**SZRD1 (SUZ RNA-binding domain-containing), Homo sapiens (entries 1 to 222 of 444)**

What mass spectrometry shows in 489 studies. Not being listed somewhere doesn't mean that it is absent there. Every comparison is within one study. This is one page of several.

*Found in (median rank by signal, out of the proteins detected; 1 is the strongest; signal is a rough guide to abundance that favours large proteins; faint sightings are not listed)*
Panc 10.05 cells: no. 610 of 5500 (1 study)
melanoma tumor: no. 580 of 2700 (1 study)
neuroblastoma cells: no. 320 of 800 (1 study)
mammary xenograft tumor (Homo sapiens with Mus musculus): no. 1000 of 8100 (1 study)
HUVEC-CS cells: no. 1300 of 5900 (1 study)
telencephalic organoids: no. 1300 of 5900 (1 study)
inner foreskin: no. 400 of 580 (1 study)
leukemic stem/progenitor cells: no. 1500 of 7800 (1 study)
chorionic villus: no. 460 of 680 (1 study)
brain organoids (Homo sapiens with Oropouche virus): no. 1300 of 5200 (1 study)
mobilized peripheral blood CD34+ cells: no. 1700 of 8300 (1 study)
lymphoma cell lines: no. 1900 of 9100 (1 study)
BLM cells: no. 1900 of 7700 (1 study)
SU-DIPGXIII cells: no. 1100 of 2600 (1 study)
BEAS-2B cells: no. 1100 of 2500 (1 study)
double-positive cells: no. 1700 of 5800 (1 study)
bronchoalveolar lavage fluid: no. 1000 of 2000 (1 study)
NT2 cells: no. 1800 of 6100 (2 studies, 650 to 3000)
PANC-1 and stellate cell co-culture: no. 1100 of 2200 (1 study)
iPSC-derived retinal pigment epithelium: no. 2100 of 7600 (1 study)
PANC-1 cells: no. 2100 of 7800 (3 studies, 1300 to 3600)
SEM cells: no. 2300 of 8100 (1 study)
SK-OV-3 cells: no. 1600 of 3900 (3 studies, 640 to 3100)
Flp-In T-REx 293 cells: no. 2300 of 8300 (1 study)
dental pulp stem cells: no. 1700 of 4400 (1 study)
cancer cell lines: no. 2200 of 7300 (1 study)
microglia: no. 2200 of 7200 (1 study)
neurons: no. 2000 of 5800 (1 study)
LX-2 cells: no. 2300 of 7300 (2 studies, 1700 to 2900)
PSN1 cells: no. 2500 of 8900 (1 study)
SW1990 cells: no. 2200 of 7000 (1 study)
SUIT-2 cells: no. 1300 of 2500 (1 study)
SK-MEL-147 cells: no. 2400 of 8000 (1 study)
RPTEC/TERT1 cells: no. 1700 of 4000 (1 study)
Ewing sarcoma cells: no. 2300 of 7300 (1 study)
OCI cells: no. 1500 of 2900 (1 study)
QBI-293 cells: no. 2300 of 7000 (1 study)
CD34+ hematopoietic stem/progenitor cells: no. 2300 of 7000 (1 study)
oral squamous cell carcinoma: no. 1900 of 4600 (1 study)
neural progenitor cells: no. 2300 of 6500 (2 studies)
neutrophils: no. 1800 of 3800 (2 studies, 1100 to 2500)
embryoid bodies: no. 2400 of 7200 (1 study)
THP-1 cells (Homo sapiens with Mycobacterium marinum): no. 1600 of 3100 (1 study)
MD55A3 cells: no. 2600 of 7700 (1 study)
HK-2 cells (Homo sapiens with Severe acute respiratory syndrome coronavirus 2): no. 2000 of 4300 (1 study)
NCI-H1975 cells: no. 2700 of 7900 (1 study)
ERα-CALUX cells: no. 2100 of 4700 (1 study)
EBC-1 cells: no. 2100 of 5000 (2 studies, 1700 to 2500)
SK-N-BE(2) cells: no. 2500 of 6800 (2 studies, 2300 to 2700)
foreskin fibroblasts: no. 2600 of 7200 (1 study)
SW620 cells: no. 2500 of 6700 (4 studies, 2000 to 3000)
hematopoietic stem cells: no. 1800 of 3500 (1 study)
CD4+ T cells: no. 2200 of 5300 (2 studies, 1800 to 2600)
prostate cancer cells: no. 2900 of 8400 (2 studies, 2300 to 3400)
RCC4 cells: no. 2500 of 6300 (1 study)
mesenchymal stem cells: no. 2600 of 6900 (2 studies, 2000 to 3200)
synovial fibroblasts: no. 2000 of 4100 (2 studies, 520 to 3500)
HT-1080 cells: no. 2300 of 5000 (3 studies, 1800 to 2800)
SK-N-SH cells (Homo sapiens with Severe acute respiratory syndrome coronavirus 2): no. 2200 of 4600 (1 study)
induced regulatory T cells: no. 1900 of 3500 (1 study)
SD-1 cells: no. 2500 of 5700 (1 study)
Caco-2 cells (Homo sapiens with Severe acute respiratory syndrome coronavirus 2): no. 2500 of 5900 (2 studies, 1600 to 3500)
MV4-11 cells: no. 2700 of 6700 (4 studies, 1500 to 3600)
JJN-3 cells: no. 3000 of 8400 (1 study)
Ramos cells: no. 2700 of 6600 (3 studies, 1900 to 4300)
jejunal mucosa: no. 2700 of 6400 (1 study)
SK-MEL-239 cells: no. 2300 of 4700 (1 study)
SKOV3-IP1 cells: no. 2600 of 6300 (1 study)
activated CD4+ T cells: no. 2000 of 3400 (1 study)
NCI-H23 cells: no. 2600 of 6100 (2 studies, 1200 to 4000)
293T cells (Homo sapiens with Severe acute respiratory syndrome coronavirus 2): no. 2900 of 7600 (1 study)
HMy2.C1R cells: no. 3000 of 7700 (1 study)
monocytes: no. 1800 of 3000 (1 study)
HEK293 Flp-In cells: no. 3100 of 8400 (1 study)
SiHa cells (Homo sapiens with Human papillomavirus type 16): no. 2100 of 3900 (1 study)
luminal progenitor cells: no. 2600 of 5800 (1 study)
293T cells: no. 3000 of 7600 (1 study)
colon cancer cells: no. 2700 of 6100 (1 study)
soleus muscle: no. 2600 of 5800 (1 study)
iPSC-derived midbrain dopaminergic neurons: no. 2800 of 6800 (2 studies, 2400 to 3300)
Huh7 xenograft tumor (Homo sapiens with Mus musculus): no. 2300 of 4400 (1 study)
spleen: no. 2000 of 3200 (1 study)
SW480 cells: no. 3000 of 7400 (6 studies, 2100 to 4600)
podocytes: no. 1900 of 2900 (1 study)
NLF cells: no. 2100 of 3600 (1 study)
WPMY-1 cells: no. 1900 of 3100 (1 study)
hTERT RPE-1 cells: no. 3100 of 7800 (2 studies)
22Rv1 cells: no. 3000 of 7300 (1 study)
THP-1 macrophages: no. 2500 of 5200 (4 studies, 1200 to 3000)
fibroblasts (Homo sapiens with Murine respirovirus): no. 3000 of 7300 (1 study)
GAMG cells: no. 3000 of 7400 (1 study)
A549-ACE2 cells (Homo sapiens with Severe acute respiratory syndrome-related coronavirus): no. 2700 of 5700 (1 study)
BeWo b30 cells: no. 2000 of 3300 (1 study)
THP-1 cells: no. 2800 of 6100 (6 studies, 1500 to 3900)
trophectoderm-like cells: no. 3300 of 8600 (1 study)
NCI-H1650 cells: no. 2100 of 3300 (1 study)
skin fibroblasts: no. 2700 of 5700 (3 studies, 1900 to 3300)
HaCaT cells: no. 2300 of 3900 (5 studies, 900 to 4400)
AC16 cells: no. 3000 of 6500 (2 studies, 2900 to 3100)
colon organoids: no. 3200 of 7500 (1 study)
T cells: no. 2700 of 5100 (3 studies, 2400 to 2800)
keratinocytes: no. 2300 of 3800 (2 studies, 1900 to 2700)
SH-SY5Y cells: no. 3500 of 8600 (8 studies, middle half 2900 to 3700)
U1 cells (Homo sapiens with Human immunodeficiency virus 1): no. 3000 of 6400 (1 study)
RKO cells: no. 3200 of 7300 (3 studies, 2600 to 3200)
coronary artery smooth muscle cells: no. 2300 of 3600 (2 studies, 2200 to 2400)
cultured cancer cells: no. 3400 of 8300 (1 study)
liver sinusoidal endothelial cells: no. 3100 of 6800 (1 study)
Jurkat cells: no. 3100 of 6800 (9 studies, middle half 2700 to 3800)
dermal fibroblasts: no. 2900 of 5800 (5 studies, 2300 to 4200)
KG-1a cells: no. 2900 of 6000 (1 study)
MCF-7 cells: no. 3200 of 7200 (11 studies, middle half 2900 to 4500)
HBEC3-KT cells: no. 2600 of 4600 (1 study)
MRC-5 cells: no. 2600 of 4700 (2 studies, 1600 to 3600)
MOLT-16 cells: no. 2200 of 3400 (1 study)
VCaP cells: no. 3200 of 7100 (1 study)
U-87 MG cells: no. 3300 of 7400 (1 study)
THP-1 cells (Homo sapiens with Semliki Forest virus): no. 2700 of 4900 (1 study)
T2 cells: no. 2600 of 4700 (1 study)
platelets: no. 2400 of 3800 (2 studies, 2300 to 2400)
SNU-C5 cells: no. 3500 of 8000 (1 study)
colorectal tumor: no. 3900 of 10000 (1 study)
Ishikawa cells: no. 3200 of 6800 (1 study)
SNU-C5 cells (Homo sapiens with Escherichia coli): no. 3700 of 9100 (1 study)
breast tumor: no. 3000 of 5800 (2 studies, 2200 to 3700)
colon goblet cells: no. 3200 of 6800 (1 study)
U937 cells: no. 3000 of 5800 (5 studies, 2400 to 3800)
SaOS-2 cells: no. 2900 of 5400 (2 studies, 1700 to 4000)
P12-ICHIKAWA cells: no. 2300 of 3300 (1 study)
HSB-2 cells: no. 2300 of 3300 (1 study)
Mast97 cells: no. 3700 of 8700 (1 study)
HFFF2 cells: no. 3200 of 6700 (1 study)
peripheral blood mononuclear cells: no. 3100 of 6300 (3 studies, 2000 to 3300)
Kasumi-1 cells: no. 2800 of 5200 (2 studies, 2200 to 3400)
OCI-AML3 cells: no. 2800 of 5200 (2 studies, 2100 to 3600)
myoblasts (Homo sapiens with Zika virus): no. 2300 of 3300 (1 study)
SET-2 cells: no. 3000 of 5900 (1 study)
A1847 cells: no. 2600 of 4400 (1 study)
Huh7 cells (Homo sapiens with Severe acute respiratory syndrome coronavirus 2): no. 3000 of 5900 (2 studies, 2400 to 3600)
mammary epithelial and breast cancer cell lines: no. 2600 of 4300 (1 study)
MM.1S cells: no. 3200 of 6400 (4 studies, 3000 to 5400)
RPE1 cells: no. 2800 of 5100 (2 studies, 2700 to 3000)
MFM223 and MDA-MB-231 cells: no. 3300 of 6900 (1 study)
SK-MEL-2 cells: no. 3200 of 6600 (1 study)
BT40 cells: no. 2700 of 4600 (1 study)
U2OS cells: no. 3400 of 7400 (7 studies, 2500 to 4800)
BJ-5ta cells: no. 3200 of 6400 (1 study)
Flp-In 293 cells: no. 3500 of 7700 (1 study)
lymphoblastoid cells: no. 2400 of 3600 (2 studies, 1700 to 3100)
HEL cells: no. 3000 of 5500 (1 study)
jejunal enterocytes: no. 3200 of 6200 (1 study)
MAST109 cells: no. 3800 of 8700 (1 study)
monocyte-derived macrophages: no. 3000 of 5700 (4 studies, 870 to 4000)
left atrium: no. 2900 of 5300 (1 study)
A375R cells: no. 3000 of 5600 (1 study)
HCT116 cells: no. 3300 of 6700 (15 studies, middle half 2800 to 3500)
T-REx-293 cells: no. 3400 of 7100 (2 studies, 2600 to 4200)
dermal microvascular endothelial cells: no. 3300 of 6700 (2 studies, 2900 to 3800)
HepG2 cells: no. 3600 of 7700 (7 studies, 3100 to 4900)
HL-60 cells: no. 3000 of 5500 (2 studies, 2200 to 3800)
SUM159PT cells: no. 3300 of 6400 (2 studies, 2700 to 3800)
RS4;11 cells: no. 3100 of 5800 (1 study)
K029A cells: no. 3300 of 6600 (1 study)
DLD-1 cells: no. 2800 of 4600 (5 studies, 2000 to 4200)
H9 embryonic stem cells: no. 2800 of 4600 (1 study)
lung: no. 4100 of 9800 (2 studies, 3400 to 4800)
UT-7 cells: no. 3200 of 5900 (1 study)
MDA-MB-231 cells: no. 3200 of 5800 (18 studies, middle half 2200 to 3500)
KM12SM cells: no. 3400 of 6700 (1 study)
HEK293 cells: no. 3500 of 7100 (19 studies, middle half 3000 to 3900)
KCNR cells: no. 3900 of 8700 (1 study)
1BR3-hTERT cells: no. 3600 of 7400 (1 study)
kidney organoids: no. 2700 of 4200 (1 study)
right atrium: no. 3000 of 5200 (2 studies, 3000 to 3100)
1321N1 cells: no. 4400 of 11000 (1 study)
NCI-H929 cells: no. 3900 of 8500 (1 study)
LOUCY cells: no. 2600 of 3600 (1 study)
HEK293T cells: no. 3200 of 5800 (21 studies, middle half 2500 to 3800)
ML-2 cells: no. 3200 of 5800 (1 study)
K562 cells: no. 3500 of 6900 (15 studies, middle half 2500 to 4200)
Huh7 cells: no. 3700 of 7600 (7 studies, 1100 to 6700)
A549 cells: no. 3600 of 7300 (12 studies, middle half 2800 to 4300)
OCI-AML2 cells: no. 3100 of 5200 (2 studies, 2100 to 4100)
PL-21 cells: no. 3200 of 5700 (1 study)
KM12C cells: no. 3500 of 6800 (1 study)
blood platelets: no. 2700 of 4100 (1 study)
T-ALL cells: no. 3700 of 7500 (1 study)
NBL-S cells: no. 2700 of 3900 (1 study)
A375 cells: no. 3400 of 6200 (9 studies, middle half 2500 to 3700)
AsPC-1 cells: no. 3500 of 6700 (1 study)
PC-3 cells: no. 3800 of 7600 (3 studies, 3500 to 5900)
MIA PaCa-2 cells: no. 3600 of 6800 (5 studies, 1800 to 4000)
HAP1 cells: no. 3700 of 7200 (7 studies, 2100 to 5200)
BT-474 cells: no. 3900 of 8000 (2 studies, 3400 to 4300)
A-498 cells: no. 3700 of 7400 (1 study)
PLB-985 cells: no. 3300 of 5900 (1 study)
pancreatic neuroendocrine neoplasm: no. 3600 of 7000 (1 study)
embryonic stem cells: no. 4100 of 9000 (3 studies, 4000 to 4200)
MM6 cells: no. 3300 of 5900 (1 study)
mesangial cells: no. 3600 of 6800 (1 study)
MOLM-13 cells: no. 3800 of 7600 (2 studies)
peripheral blood leukocytes: no. 2800 of 4100 (1 study)
2-cell embryo: no. 3400 of 6100 (1 study)
induced neurons: no. 3900 of 7800 (2 studies, 3400 to 4300)
hippocampus: no. 2800 of 4200 (1 study)
KURAMOCHI cells: no. 3100 of 5100 (1 study)
HUVEC: no. 4000 of 8500 (3 studies, 3400 to 5600)
ovarian tumor: no. 4000 of 8100 (2 studies, 3900 to 4000)
tonsil: no. 3100 of 5000 (1 study)
stem cell-derived islets: no. 3000 of 4700 (1 study)
RPMI-8226 cells: no. 3500 of 6200 (2 studies, 2800 to 4100)
ES-2 cells: no. 3100 of 4800 (1 study)
A549-ACE2 cells (Homo sapiens with Severe acute respiratory syndrome coronavirus 2): no. 3400 of 6000 (2 studies, 2800 to 4000)
A431 cells: no. 4000 of 8000 (2 studies, 3000 to 4900)
esophagus: no. 3500 of 6000 (1 study)
SNU-423 cells: no. 3600 of 6600 (1 study)
renal proximal tubular epithelial cells (Homo sapiens with BK polyomavirus): no. 3600 of 6400 (1 study)
bone marrow mesenchymal stromal cells: no. 3400 of 5800 (1 study)
LS180 cells: no. 4700 of 11000 (1 study)
renal proximal tubular epithelial cells: no. 3600 of 6400 (1 study)
IMR-90 cells: no. 3900 of 7500 (1 study)
H1299 cells: no. 3900 of 7500 (2 studies, 3400 to 4500)